## fln-1 (Calponin-homology (CH) domain-containing protein) in Caenorhabditis elegans

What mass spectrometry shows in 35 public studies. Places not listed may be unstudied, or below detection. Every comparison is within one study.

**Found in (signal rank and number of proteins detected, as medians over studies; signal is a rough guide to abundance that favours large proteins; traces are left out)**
whole animal  no. 60 of 4700 (4 studies, 25 to 140)
young adult  no. 86 of 3000 (4 studies, 25 to 160)
gonad  no. 99 of 2500 (1 study)
whole organism  no. 140 of 3800 (7 studies, 56 to 400)
dauer larva  no. 190 of 3100 (1 study)
germline  no. 96 of 720 (1 study)
L4 larva  no. 160 of 1700 (1 study)
whole body  no. 230 of 1800 (9 studies, middle half 200 to 230)
whole worm  no. 250 of 1400 (1 study)
larva  no. 420 of 3300 (1 study)
adult worm  no. 410 of 2100 (1 study)
whole body (Caenorhabditis elegans with Salmonella enterica)  no. 170 of 320 (1 study)
intestine  no. 970 of 2200 (1 study)

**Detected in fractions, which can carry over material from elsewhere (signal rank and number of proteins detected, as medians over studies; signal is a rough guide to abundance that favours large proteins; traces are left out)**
whole-animal lysate, soluble fraction  no. 56 of 4000 (1 study)
whole animal, insoluble fraction  no. 56 of 3900 (1 study)
whole-animal lysate, insoluble fraction  no. 110 of 2700 (1 study)
whole animal, polysomes  no. 130 of 2900 (1 study)
larva, soluble fraction  no. 210 of 790 (1 study)

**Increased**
single whole adult Caenorhabditis elegans worms | adult day 10 vs adult day 1 | 1.7× (n=10)

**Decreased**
insoluble fraction of lysate from non-synchronized hsp-17 deletion Caenorhabditis elegans heated at 37 °C | added Sip1 vs no added chaperone | 2× (n=4)
whole adult C. elegans worms | daf-2(e1370) vs wild type, both at day 15 of adulthood | 1.6× (n=4)

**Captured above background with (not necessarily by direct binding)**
mixed-stage Caenorhabditis elegans whole-animal lysates, GS-tag affinity purifications | GS::RPM-1 (wild-type or ligase-dead) pull-down vs GS::GFP pull-down | 5.1× (n=6)
TurboID proximity-labelling pull-downs from adult Caenorhabditis elegans | TurboID::NPP-14 pull-down vs TurboID::PIE-1 3'UTR control | 3.4× (n=3)
anti-GFP immunoprecipitates from Caenorhabditis elegans animals | ENDU-2::EGFP pull-down vs control pull-down | 4.7× (n=2)

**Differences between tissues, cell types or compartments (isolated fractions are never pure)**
Caenorhabditis elegans | gonad vs intestine, single-worm tissue | 26× higher (n=6)
Caenorhabditis elegans | gonad vs intestine, tissue pooled from five worms | 3.5× higher (n=4)
Caenorhabditis elegans | gonad vs intestine | 67× higher (n=3)